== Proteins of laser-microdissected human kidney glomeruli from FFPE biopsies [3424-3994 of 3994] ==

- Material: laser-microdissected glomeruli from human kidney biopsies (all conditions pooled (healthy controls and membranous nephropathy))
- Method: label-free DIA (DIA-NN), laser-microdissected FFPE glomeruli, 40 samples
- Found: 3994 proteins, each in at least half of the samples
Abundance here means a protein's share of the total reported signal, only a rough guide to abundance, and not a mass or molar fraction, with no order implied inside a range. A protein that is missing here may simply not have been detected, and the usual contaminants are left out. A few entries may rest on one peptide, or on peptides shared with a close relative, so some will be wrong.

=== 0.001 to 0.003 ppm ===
Alpha-1B-glycoprotein (A1BG); ATP-binding cassette sub-family B member 10, mitochondrial (ABCB10); ABI gene family member 3 (ABI3); Angiotensin-converting enzyme 2 (ACE2); Acyl-coenzyme A thioesterase 8 (ACOT8); Acetyl-coenzyme A synthetase, cytoplasmic (ACSS2); Protein argonaute-3 (AGO3); Aminoacyl tRNA synthase complex-interacting multifunctional protein 2 (AIMP2); Dolichyl-phosphate beta-glucosyltransferase (ALG5); Alpha-1,2-mannosyltransferase ALG9 (ALG9); Alkaline phosphatase, tissue-nonspecific isozyme (ALPL); Anoctamin-10 (ANO10); Acidic leucine-rich nuclear phosphoprotein 32 family member B (ANP32B); Anthrax toxin receptor 1 (ANTXR1).
Amyloid-beta precursor protein (APP); RNA helicase aquarius (AQR); Arfaptin-2 (ARFIP2); Rho GTPase-activating protein 23 (ARHGAP23); Rho GTPase-activating protein 45 (ARHGAP45); Rho guanine nucleotide exchange factor 10 (ARHGEF10); ADP-ribosylation factor-like protein 8A (ARL8A); Copper transport protein ATOX1 (ATOX1); Renin receptor (ATP6AP2); Breast cancer anti-estrogen resistance protein 1 (BCAR1); Breakpoint cluster region protein (BCR); Biogenesis of lysosome-related organelles complex 1 subunit 1 (BLOC1S1); Protein Njmu-R1 (C17orf75); UPF0598 protein C8orf82 (C8orf82).
Carbonic anhydrase 4 (CA4); Calcyclin-binding protein (CACYBP); Calcium/calmodulin-dependent protein kinase type II subunit gamma (CAMK2G); Cullin-associated NEDD8-dissociated protein 2 (CAND2); Calpain-7 (CAPN7); E3 ubiquitin-protein ligase CBL (CBL); Coiled-coil domain-containing protein 85C (CCDC85C); CD44 antigen (CD44); Lymphocyte function-associated antigen 3 (CD58); Parafibromin (CDC73); Charged multivesicular body protein 3 (CHMP3); Cytosolic iron-sulfur assembly component 2A (CIAO2A); Chloride channel CLIC-like protein 1 (CLCC1); Coenzyme Q-binding protein COQ10 homolog B, mitochondrial (COQ10B).
2-methoxy-6-polyprenyl-1,4-benzoquinol methylase, mitochondrial (COQ5); Copine-2 (CPNE2); Carbamoyl-phosphate synthase [ammonia], mitochondrial (CPS1); Cleavage and polyadenylation specificity factor subunit 2 (CPSF2); C-reactive protein (CRP); Casein kinase II subunit beta (CSNK2B); Cleavage stimulation factor subunit 1 (CSTF1); Protein CutA (CUTA); Cytochrome P450 20A1 (CYP20A1); CYFIP-related Rac1 interactor B (CYRIB); Serine/threonine-protein kinase DCLK2 (DCLK2); Dynactin subunit 6 (DCTN6); Probable ATP-dependent RNA helicase DDX23 (DDX23); DDX58.
Peroxisomal 2,4-dienoyl-CoA reductase [(3E)-enoyl-CoA-producing] (DECR2); Dehydrogenase/reductase SDR family member 1 (DHRS1); Dehydrogenase/reductase SDR family member 7B (DHRS7B); Protein diaphanous homolog 1 (DIAPH1); ATP synthase subunit s, mitochondrial (DMAC2L); DmX-like protein 1 (DMXL1); DnaJ homolog subfamily C member 5 (DNAJC5); Dedicator of cytokinesis protein 5 (DOCK5); Dedicator of cytokinesis protein 7 (DOCK7); Protein C-mannosyl-transferase DPY19L1 (DPY19L1); Eukaryotic translation elongation factor 1 epsilon-1 (EEF1E1); Eukaryotic translation initiation factor 5A-1 (EIF5A); Elastin (ELN); ER membrane protein complex subunit 6 (EMC6).
Mitochondrial enolase superfamily member 1 (ENOSF1); Glycerophosphocholine cholinephosphodiesterase ENPP6 (ENPP6); Transcription and mRNA export factor ENY2 (ENY2); Epidermal growth factor receptor substrate 15 (EPS15); Eosinophil peroxidase (EPX); Endoplasmic reticulum lectin 1 (ERLEC1); Exocyst complex component 5 (EXOC5); Exocyst complex component 8 (EXOC8); Fatty acid-binding protein 5 (FABP5); Protein FAM114A2 (FAM114A2); Protein FAM98C (FAM98C); Acidic fibroblast growth factor intracellular-binding protein (FIBP); Acyl-coenzyme A diphosphatase FITM2 (FITM2); Protein FMC1 homolog (FMC1).
Dimethylaniline monooxygenase [N-oxide-forming] 4 (FMO4); FUN14 domain-containing protein 2 (FUNDC2); Tyrosine-protein kinase Fyn (FYN); UAP56-interacting factor (FYTTD1); N-acetylgalactosamine-6-sulfatase (GALNS); Trifunctional purine biosynthetic protein adenosine-3 (GART); Golgi-specific brefeldin A-resistance guanine nucleotide exchange factor 1 (GBF1); Geranylgeranyl pyrophosphate synthase (GGPS1); Golgin subfamily A member 4 (GOLGA4); Golgin subfamily A member 5 (GOLGA5); Vesicle transport protein GOT1B (GOLT1B); Golgi reassembly-stacking protein 2 (GORASP2); G-rich sequence factor 1 (GRSF1); General transcription factor IIF subunit 2 (GTF2F2).
Hexokinase-3 (HK3); Protein Hook homolog 3 (HOOK3); Sarcoplasmic reticulum histidine-rich calcium-binding protein (HRC); L-fucose dehydrogenase (HSD17B14); Heat shock protein 105 kDa (HSPH1); Serine protease HTRA1 (HTRA1); Isocitrate dehydrogenase [NAD] subunit gamma, mitochondrial (IDH3G); Interferon-induced protein with tetratricopeptide repeats 2 (IFIT2); Interferon-induced protein with tetratricopeptide repeats 3 (IFIT3); Interleukin-18 (IL18); Inositol 1,4,5-triphosphate receptor associated 1 (IRAG1); Immunoglobulin superfamily containing leucine-rich repeat protein (ISLR); E3 ubiquitin-protein ligase Itchy homolog (ITCH); Integrin alpha-11 (ITGA11).
Inositol 1,4,5-trisphosphate-gated calcium channel ITPR1 (ITPR1); Tyrosine-protein kinase JAK1 (JAK1); Junctional cadherin 5-associated protein (JCAD); Kinesin light chain 2 (KLC2); LanC-like protein 2 (LANCL2); Ribosomal biogenesis protein LAS1L (LAS1L); Lon protease homolog 2, peroxisomal (LONP2); Lysophosphatidylcholine acyltransferase 1 (LPCAT1); Protein LSM12 (LSM12); U6 snRNA-associated Sm-like protein LSm4 (LSM4); Luc7-like protein 3 (LUC7L3); [F-actin]-monooxygenase MICAL1 (MICAL1); Ubiquitin carboxyl-terminal hydrolase MINDY-1 (MINDY1); Uncharacterized protein MISP3 (MISP3).
Target of rapamycin complex subunit LST8 (MLST8); Mas-related G-protein coupled receptor member F (MRGPRF); Large ribosomal subunit protein bL20m (MRPL20); Large ribosomal subunit protein uL23m (MRPL23); Phosphatidylinositol-3,5-bisphosphate 3-phosphatase MTMR14 (MTMR14); Exosome RNA helicase MTR4 (MTREX); Protein MTSS 1 (MTSS1); Microsomal triglyceride transfer protein large subunit (MTTP); Mucin-1 (MUC1); Mucin-16 (MUC16); Unconventional myosin-VIIb (MYO7B); N-alpha-acetyltransferase 15, NatA auxiliary subunit (NAA15); SH2/SH3 adapter protein NCK1 (NCK1); Adaptin ear-binding coat-associated protein 1 (NECAP1).
Sialidase-2 (NEU2); NHL repeat-containing protein 3 (NHLRC3); Protein NipSnap homolog 3B (NIPSNAP3B); Nicotinamide N-methyltransferase (NNMT); NPC intracellular cholesterol transporter 1 (NPC1); Netrin-G1 (NTNG1); BDNF/NT-3 growth factors receptor (NTRK2); Nucleoporin NUP188 (NUP188); Nucleoporin p54 (NUP54); Nuclear pore glycoprotein p62 (NUP62); 2'-5'-oligoadenylate synthase 2 (OAS2); Oxysterol-binding protein-related protein 10 (OSBPL10); Oxysterol-binding protein-related protein 9 (OSBPL9); Polyadenylate-binding protein-interacting protein 1 (PAIP1).
Bifunctional 3'-phosphoadenosine 5'-phosphosulfate synthase 2 (PAPSS2); Probable proline--tRNA ligase, mitochondrial (PARS2); Prenylcysteine oxidase 1-like (PCYOX1L); Pyridoxal-dependent decarboxylase domain-containing protein 1 (PDXDC1); Protein pelota homolog (PELO); Prefoldin subunit 1 (PFDN1); Prefoldin subunit 6 (PFDN6); GPI-anchor transamidase (PIGK); 1-phosphatidylinositol 4,5-bisphosphate phosphodiesterase epsilon-1 (PLCE1); Pyridoxal phosphate homeostasis protein (PLPBP); Phospholipid phosphatase 1 (PLPP1); Plastin-1 (PLS1); Plexin domain-containing protein 2 (PLXDC2); Xaa-Arg dipeptidase (PM20D2).
Liprin-beta-1 (PPFIBP1); Neurabin-2 (PPP1R9B); Serine/threonine-protein kinase D2 (PRKD2); Mitochondrial ribonuclease P catalytic subunit (PRORP); U4/U6 small nuclear ribonucleoprotein Prp4 (PRPF4); Protein PRRC1 (PRRC1); Exopolyphosphatase PRUNE1 (PRUNE1); Periaxin (PRX); Receptor-type tyrosine-protein phosphatase mu (PTPRM); Pseudouridine-5'-phosphatase (PUDP); Pumilio homolog 1 (PUM1); Glutaminyl-peptide cyclotransferase-like protein (QPCTL); Rab11 family-interacting protein 1 (RAB11FIP1); Ras-related protein Rab-7L1 (RAB29).
Rab3 GTPase-activating protein non-catalytic subunit (RAB3GAP2); RABGAP1L; Ras-related C3 botulinum toxin substrate 2 (RAC2); Ras-related protein Ral-B (RALB); Ras-associated and pleckstrin homology domains-containing protein 1 (RAPH1); Replication factor C subunit 4 (RFC4); Inactive rhomboid protein 1 (RHBDF1); Rho-related GTP-binding protein RhoG (RHOG); Regulator of MON1-CCZ1 complex (RMC1); Ribose-5-phosphate isomerase (RPIA); Protein RUFY3 (RUFY3); SUMO-activating enzyme subunit 1 (SAE1); Secretory carrier-associated membrane protein 1 (SCAMP1); Sec1 family domain-containing protein 1 (SCFD1).
Scinderin (SCIN); Syndecan-2 (SDC2); Translocation protein SEC63 homolog (SEC63); Selenoprotein P (SELENOP); Semaphorin-3B (SEMA3B); Selenide, water dikinase 2 (SEPHS2); Serine incorporator 5 (SERINC5); Serpin B5 (SERPINB5); Alpha-2-antiplasmin (SERPINF2); Histone-lysine N-methyltransferase SETD7 (SETD7); Splicing factor 3A subunit 2 (SF3A2); Sideroflexin-5 (SFXN5); Small glutamine-rich tetratricopeptide repeat-containing protein alpha (SGTA); Signal-induced proliferation-associated protein 1 (SIPA1).
Signal-induced proliferation-associated 1-like protein 3 (SIPA1L3); Monocarboxylate transporter 2 (SLC16A7); Solute carrier family 22 member 12 (SLC22A12); Mitochondrial carnitine/acylcarnitine carrier protein (SLC25A20); Solute carrier family 2, facilitated glucose transporter member 2 (SLC2A2); Heme transporter HRG1 (SLC48A1); Sodium- and chloride-dependent taurine transporter (SLC6A6); Proto-oncogene tyrosine-protein kinase Src (SRC); Serine racemase (SRR); STARD3 N-terminal-like protein (STARD3NL); Serine/threonine-protein kinase 10 (STK10); Serine/threonine-protein kinase 38-like (STK38L); Syntaxin-11 (STX11); Syntaxin-3 (STX3).
FACT complex subunit SPT16 (SUPT16H); Mitochondrial import inner membrane translocase subunit Tim21 (TIMM21); Metalloproteinase inhibitor 3 (TIMP3); Calcium load-activated calcium channel (TMCO1); Mitochondrial import receptor subunit TOM22 homolog (TOMM22); Torsin-1A (TOR1A); TOR1AIP2; Tumor protein p53-inducible protein 11 (TP53I11); Transient receptor potential cation channel subfamily M member 4 (TRPM4); TSC22 domain family protein 3 (TSC22D3); Tetratricopeptide repeat protein 28 (TTC28); Splicing factor U2AF 35 kDa subunit (U2AF1); Ubiquitin-like domain-containing CTD phosphatase 1 (UBLCP1); UBX domain-containing protein 7 (UBXN7).
Ubiquitin-fold modifier-conjugating enzyme 1 (UFC1); Protein unc-13 homolog B (UNC13B); Vasoactive intestinal polypeptide receptor 1 (VIPR1); Syndetin (VPS50); Vacuolar protein sorting-associated protein 52 homolog (VPS52); WD repeat-containing protein 11 (WDR11); WD repeat-containing protein 36 (WDR36); WD repeat-containing protein 5 (WDR5); WD repeat domain phosphoinositide-interacting protein 2 (WIPI2).

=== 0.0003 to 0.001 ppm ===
L-aminoadipate-semialdehyde dehydrogenase-phosphopantetheinyl transferase (AASDHPPT); ATP-binding cassette sub-family B member 6 (ABCB6); ATP-binding cassette sub-family C member 4 (ABCC4); Actin-binding LIM protein 1 (ABLIM1); Acetyl-CoA carboxylase 1 (ACACA); Long-chain specific acyl-CoA dehydrogenase, mitochondrial (ACADL); 2-amino-3-carboxymuconate-6-semialdehyde decarboxylase (ACMSD); Proteasomal ubiquitin receptor ADRM1 (ADRM1); Arf-GAP domain and FG repeat-containing protein 1 (AGFG1); RAC-alpha serine/threonine-protein kinase (AKT1); Angiopoietin-like protein 8 (ANGPTL8); AP-3 complex subunit mu-2 (AP3M2); Apolipoprotein A-V (APOA5); Apolipoprotein L1 (APOL1); ADP-ribosylation factor GTPase-activating protein 3 (ARFGAP3); Rho GTPase-activating protein 28 (ARHGAP28); Rho GTPase-activating protein 35 (ARHGAP35).
Rho guanine nucleotide exchange factor 16 (ARHGEF16); Rho guanine nucleotide exchange factor 37 (ARHGEF37); ADP-ribosylation factor-like protein 15 (ARL15); Actin-related protein 2/3 complex subunit 4 (ARPC4); Asparagine synthetase [glutamine-hydrolyzing] (ASNS); 60 kDa lysophospholipase (ASPG); Ubiquitin-like modifier-activating enzyme ATG7 (ATG7); Sodium/potassium-transporting ATPase subunit alpha-2 (ATP1A2); V-type proton ATPase 116 kDa subunit a 4 (ATP6V0A4); Beta-1,3-galactosyltransferase 6 (B3GALT6); BAG family molecular chaperone regulator 5 (BAG5); Tyrosine-protein kinase BAZ1B (BAZ1B); HMG box transcription factor BBX (BBX); 2-oxoisovalerate dehydrogenase subunit beta, mitochondrial (BCKDHB); Complement C1r subcomponent (C1R); Complement C2 (C2); F-actin-uncapping protein LRRC16A (CARMIL1).
Caspase-3 (CASP3); E3 ubiquitin-protein ligase CBL-B (CBLB); CCN family member 2 (CCN2); Cyclin-Y (CCNY); T-complex protein 1 subunit zeta-2 (CCT6B); CD151 antigen (CD151); Hematopoietic progenitor cell antigen CD34 (CD34); Anaphase-promoting complex subunit CDC26 (CDC26); Protein CDV3 homolog (CDV3); Chitinase domain-containing protein 1 (CHID1); Charged multivesicular body protein 6 (CHMP6); Carbohydrate sulfotransferase 13 (CHST13); Creatine kinase M-type (CKM); CLIP-associating protein 1 (CLASP1); Claudin-11 (CLDN11); COX assembly mitochondrial protein 2 homolog (CMC2); Conserved oligomeric Golgi complex subunit 8 (COG8).
Collagen alpha-3(IV) chain (COL4A3); Collagen alpha-6(IV) chain (COL4A6); COMM domain-containing protein 10 (COMMD10); COMM domain-containing protein 5 (COMMD5); COP9 signalosome complex subunit 7b (COPS7B); Cytochrome c oxidase subunit 6A1, mitochondrial (COX6A1); Carboxypeptidase B2 (CPB2); Death domain-containing protein CRADD (CRADD); Cartilage-associated protein (CRTAP); Casein kinase I isoform epsilon (CSNK1E); Catenin alpha-2 (CTNNA2); CTP synthase 1 (CTPS1); RNA polymerase-associated protein CTR9 homolog (CTR9); Probable ATP-dependent RNA helicase DDX27 (DDX27); Probable ATP-dependent RNA helicase DDX60 (DDX60); Derlin-1 (DERL1); Diacylglycerol O-acyltransferase 1 (DGAT1).
Dickkopf-related protein 3 (DKK3); DnaJ homolog subfamily C member 8 (DNAJC8); DnaJ homolog subfamily C member 9 (DNAJC9); Dedicator of cytokinesis protein 4 (DOCK4); Dipeptidyl peptidase 9 (DPP9); Nondiscriminating glutamyl-tRNA synthetase EARS2, mitochondrial (EARS2); EH domain-binding protein 1 (EHBP1); Eukaryotic translation initiation factor 4 gamma 3 (EIF4G3); Neutrophil elastase (ELANE); Alpha-endosulfine (ENSA); Endoplasmic reticulum aminopeptidase 2 (ERAP2); Receptor tyrosine-protein kinase erbB-4 (ERBB4); Erbin (ERBIN); Ergosterol biosynthetic protein 28 homolog (ERG28); Erlin-1 (ERLIN1); Exosome complex component RRP45 (EXOSC9); Fatty acid-binding protein, adipocyte (FABP4).
Protein NOXP20 (FAM114A1); Protein FAM162A (FAM162A); Protein FAM210B, mitochondrial (FAM210B); Fibrillin-3 (FBN3); F-box only protein 7 (FBXO7); F-box/WD repeat-containing protein 11 (FBXW11); FYVE, RhoGEF and PH domain-containing protein 5 (FGD5); Fibroblast growth factor 2 (FGF2); FHF complex subunit HOOK interacting protein 2A (FHIP2A); FH1/FH2 domain-containing protein 1 (FHOD1); Peptidyl-prolyl cis-trans isomerase FKBP11 (FKBP11); Peptidyl-prolyl cis-trans isomerase FKBP8 (FKBP8); Vascular endothelial growth factor receptor 3 (FLT4); Fibronectin type III domain-containing protein 3B (FNDC3B); Plasma alpha-L-fucosidase (FUCA2); Ras GTPase-activating protein-binding protein 2 (G3BP2); GBA.
Vitamin D-binding protein (GC); ARF GTPase-activating protein GIT2 (GIT2); Alpha-galactosidase A (GLA); Glucosamine-6-phosphate deaminase 2 (GNPDA2); Golgi phosphoprotein 3-like (GOLPH3L); Glycerol-3-phosphate acyltransferase 3 (GPAT3); G-patch domain and KOW motifs-containing protein (GPKOW); G-protein coupled receptor family C group 5 member C (GPRC5C); Growth factor receptor-bound protein 14 (GRB14); General transcription factor 3C polypeptide 5 (GTF3C5); HBS1-like protein (HBS1L); Hematopoietic lineage cell-specific protein (HCLS1); HEAT repeat-containing protein 5B (HEATR5B); Heparan-alpha-glucosaminide N-acetyltransferase (HGSNAT); Protein Hikeshi (HIKESHI); High mobility group protein B3 (HMGB3); BLOC-2 complex member HPS6 (HPS6).
3-keto-steroid reductase/17-beta-hydroxysteroid dehydrogenase 7 (HSD17B7); Protein HTATIP2 (HTATIP2); Interferon-induced 35 kDa protein (IFI35); Interferon-related developmental regulator 1 (IFRD1); Insulin-like growth factor 2 mRNA-binding protein 3 (IGF2BP3); Insulin-like growth factor-binding protein complex acid labile subunit (IGFALS); Immunoglobulin heavy variable 3-7 (IGHV3-7); Inhibin beta C chain (INHBC); Inositol polyphosphate-4-phosphatase type I A (INPP4A); Integrin alpha-IIb (ITGA2B); Inter-alpha-trypsin inhibitor heavy chain H3 (ITIH3); Bifunctional peptidase and (3S)-lysyl hydroxylase JMJD7 (JMJD7); Lysine-specific demethylase 3B (KDM3B); Kinesin-like protein KIF2A (KIF2A); Importin subunit alpha-3 (KPNA4); Low density lipoprotein receptor adapter protein 1 (LDLRAP1); LETM1 domain-containing protein 1 (LETMD1).
Galectin-2 (LGALS2); Galectin-9 (LGALS9); Protein lin-7 homolog A (LIN7A); Lipase maturation factor 1 (LMF1); Lipase maturation factor 2 (LMF2); Phosphatidate phosphatase LPIN2 (LPIN2); Protein LRATD2 (LRATD2); Leucine-rich repeat-containing protein 20 (LRRC20); Leucine-rich repeat-containing protein 40 (LRRC40); Protein LSM14 homolog A (LSM14A); Epididymis-specific alpha-mannosidase (MAN2B2); Dual specificity mitogen-activated protein kinase kinase 4 (MAP2K4); Dual specificity mitogen-activated protein kinase kinase 6 (MAP2K6); Mediator of DNA damage checkpoint protein 1 (MDC1); Myocyte-specific enhancer factor 2D (MEF2D); Protein MEMO1 (MEMO1); Methionine aminopeptidase 2 (METAP2).
MICAL-like protein 1 (MICALL1); DBH-like monooxygenase protein 1 (MOXD1); MAGUK p55 subfamily member 3 (MPP3); Large ribosomal subunit protein mL37 (MRPL37); Large ribosomal subunit protein mL39 (MRPL39); Large ribosomal subunit protein mL41 (MRPL41); Large ribosomal subunit protein mL43 (MRPL43); Large ribosomal subunit protein mL49 (MRPL49); Small ribosomal subunit protein bS16m (MRPS16); Small ribosomal subunit protein bS21m (MRPS21); Small ribosomal subunit protein mS33 (MRPS33); Small ribosomal subunit protein uS7m (MRPS7); Methionine-R-sulfoxide reductase B2, mitochondrial (MSRB2); Cytochrome c oxidase subunit 1 (MT-CO1); NADH-ubiquinone oxidoreductase chain 1 (MT-ND1); Myotubularin-related protein 10 (MTMR10); Phosphatidylinositol-3,5-bisphosphate 3-phosphatase MTMR6 (MTMR6).
Protein MTSS 2 (MTSS2); Metaxin-3 (MTX3); Interferon-induced GTP-binding protein Mx2 (MX2); Myosin-13 (MYH13); Myosin light chain 4 (MYL4); Unconventional myosin-IXb (MYO9B); Myomesin-2 (MYOM2); Nuclear cap-binding protein subunit 2 (NCBP2); Serine/threonine-protein kinase Nek7 (NEK7); Negative elongation factor A (NELFA); Merlin (NF2); H/ACA ribonucleoprotein complex subunit 2 (NHP2); NmrA-like family domain-containing protein 1 (NMRAL1); Probable aminopeptidase NPEPL1 (NPEPL1); Atrial natriuretic peptide receptor 1 (NPR1); Atrial natriuretic peptide receptor 3 (NPR3); Nuclear respiratory factor 1 (NRF1).
Nucleobindin-2 (NUCB2); Nuclear ubiquitous casein and cyclin-dependent kinase substrate 1 (NUCKS1); NudC domain-containing protein 2 (NUDCD2); Origin recognition complex subunit 6 (ORC6); Protein mono-ADP-ribosyltransferase PARP14 (PARP14); Protein mono-ADP-ribosyltransferase PARP9 (PARP9); Protocadherin gamma-C4 (PCDHGC4); Pericentriolar material 1 protein (PCM1); Pericentrin (PCNT); Procollagen C-endopeptidase enhancer 1 (PCOLCE); [Pyruvate dehydrogenase (acetyl-transferring)] kinase isozyme 3, mitochondrial (PDK3); Platelet endothelial aggregation receptor 1 (PEAR1); Prefoldin subunit 4 (PFDN4); Geranylgeranyl transferase type-1 subunit beta (PGGT1B); N-acetylmuramoyl-L-alanine amidase (PGLYRP2); Plakophilin-3 (PKP3); Pleckstrin homology domain-containing family A member 2 (PLEKHA2).
Pleckstrin homology domain-containing family A member 6 (PLEKHA6); Serine/threonine-protein kinase PLK4 (PLK4); GDP-fucose protein O-fucosyltransferase 1 (POFUT1); DNA-directed RNA polymerases I, II, and III subunit RPABC5 (POLR2L); Serine/threonine-protein phosphatase PP1-gamma catalytic subunit (PPP1CC); Serine/threonine-protein phosphatase 2A 56 kDa regulatory subunit delta isoform (PPP2R5D); 5'-AMP-activated protein kinase subunit beta-1 (PRKAB1); Serine/threonine-protein kinase D1 (PRKD1); Pre-mRNA-processing factor 40 homolog A (PRPF40A); Protein PRRC2A (PRRC2A); Phosphatidylglycerophosphatase and protein-tyrosine phosphatase 1 (PTPMT1); PX domain-containing protein 1 (PXDC1); Ras-related protein Rab-1B (RAB1B); Ras-related protein Rab-23 (RAB23); Ras-related protein Rab-25 (RAB25); Guanine nucleotide exchange factor MSS4 (RABIF); Ras GTPase-activating protein 1 (RASA1).
Retinoid-binding protein 7 (RBP7); RNA 3'-terminal phosphate cyclase-like protein (RCL1); Receptor expression-enhancing protein 6 (REEP6); RalBP1-associated Eps domain-containing protein 1 (REPS1); Ras-related and estrogen-regulated growth inhibitor (RERG); Roundabout homolog 2 (ROBO2); Replication protein A 32 kDa subunit (RPA2); Ribulose-phosphate 3-epimerase (RPE); Large ribosomal subunit protein P1 (RPLP1); Small ribosomal subunit protein uS19 (RPS15); Reticulon-3 (RTN3); RWD domain-containing protein 1 (RWDD1); Protein S100-A1 (S100A1); Serum amyloid A-1 protein (SAA1); U4/U6.U5 tri-snRNP-associated protein 1 (SART1); Secretory carrier-associated membrane protein 2 (SCAMP2); Scavenger receptor class F member 2 (SCARF2).
Succinate dehydrogenase [ubiquinone] cytochrome b small subunit, mitochondrial (SDHD); Signal peptidase complex catalytic subunit SEC11C (SEC11C); Semaphorin-4G (SEMA4G); Heparin cofactor 2 (SERPIND1); Protein SHQ1 homolog (SHQ1); Sialoadhesin (SIGLEC1); Sigma non-opioid intracellular receptor 1 (SIGMAR1); Tyrosine-protein phosphatase non-receptor type substrate 1 (SIRPA); NAD-dependent protein deacetylase sirtuin-2 (SIRT2); SKIV2L; SLAIN motif-containing protein 2 (SLAIN2); Solute carrier family 2, facilitated glucose transporter member 9 (SLC2A9); Multidrug and toxin extrusion protein 1 (SLC47A1); Sodium/mannose cotransporter SLC5A10 (SLC5A10); Large neutral amino acids transporter small subunit 2 (SLC7A8); Schlafen family member 5 (SLFN5); Mothers against decapentaplegic homolog 6 (SMAD6).
SWI/SNF-related matrix-associated actin-dependent regulator of chromatin subfamily A member 5 (SMARCA5); Structural maintenance of chromosomes flexible hinge domain-containing protein 1 (SMCHD1); Spermine synthase (SMS); Sorting nexin-24 (SNX24); Sortilin-related receptor (SORL1); SPARC (SPARC); Spermatogenesis-associated protein 20 (SPATA20); Mitochondrial inner membrane m-AAA protease component paraplegin (SPG7); Spectrin beta chain, non-erythrocytic 4 (SPTBN4); Serine palmitoyltransferase 1 (SPTLC1); Signal recognition particle 9 kDa protein (SRP9); STE20-related kinase adapter protein alpha (STRADA); E3 ubiquitin-protein ligase CHIP (STUB1); Synaptogyrin-1 (SYNGR1); TGF-beta-activated kinase 1 and MAP3K7-binding protein 1 (TAB1); TBC1 domain family member 1 (TBC1D1); FAST kinase domain-containing protein 4 (TBRG4).
Testis-expressed protein 10 (TEX10); THO complex subunit 3 (THOC3); Complex I assembly factor TIMMDC1, mitochondrial (TIMMDC1); Tight junction-associated protein 1 (TJAP1); Transmembrane and coiled-coil domain protein 3 (TMCC3); Transmembrane protein 106B (TMEM106B); Protein kish-A (TMEM167A); Transmembrane protein 263 (TMEM263); Transmembrane protein 70, mitochondrial (TMEM70); Transmembrane and ubiquitin-like domain-containing protein 1 (TMUB1); TP53-binding protein 1 (TP53BP1); Apoptosis-stimulating of p53 protein 2 (TP53BP2); EKC/KEOPS complex subunit TP53RK (TP53RK); Translocating chain-associated membrane protein 1 (TRAM1); Trafficking protein particle complex subunit 5 (TRAPPC5); Trafficking protein particle complex subunit 8 (TRAPPC8); Translin-associated protein X (TSNAX).
TTC37; Tubulin beta-4A chain (TUBB4A); Thioredoxin domain-containing protein 12 (TXNDC12); Thioredoxin-interacting protein (TXNIP); Thioredoxin-like protein 4A (TXNL4A); Non-receptor tyrosine-protein kinase TYK2 (TYK2); Ubiquitin-associated protein 2-like (UBAP2L); Ubiquitin conjugation factor E4 B (UBE4B); Ubiquitin domain-containing protein UBFD1 (UBFD1); Ubiquitin-like protein 4A (UBL4A); Nucleolar transcription factor 1 (UBTF); UBX domain-containing protein 4 (UBXN4); Ubiquitin carboxyl-terminal hydrolase isozyme L5 (UCHL5); Regulator of nonsense transcripts 2 (UPF2); Nucleolar pre-ribosomal-associated protein 1 (URB1); Ubiquitin carboxyl-terminal hydrolase 10 (USP10); Ubiquitin carboxyl-terminal hydrolase 19 (USP19).
Ubiquitin carboxyl-terminal hydrolase 46 (USP46); Vacuolar protein sorting-associated protein 33B (VPS33B); Vacuolar protein sorting-associated protein 53 homolog (VPS53); WDR61; Exportin-T (XPOT); Protein YIPF5 (YIPF5); Protein YIPF6 (YIPF6); YLP motif-containing protein 1 (YLPM1); ZADH2; Zinc finger and BTB domain-containing protein 20 (ZBTB20); Zinc finger CCCH domain-containing protein 7B (ZC3H7B); Zinc finger C3HC-type protein 1 (ZC3HC1); Palmitoyltransferase ZDHHC6 (ZDHHC6); Protein zer-1 homolog (ZER1); Zinc finger protein 512 (ZNF512); Zinc finger protein 827 (ZNF827); Protein ZNRD2 (ZNRD2).
Zinc finger protein ZPR1 (ZPR1).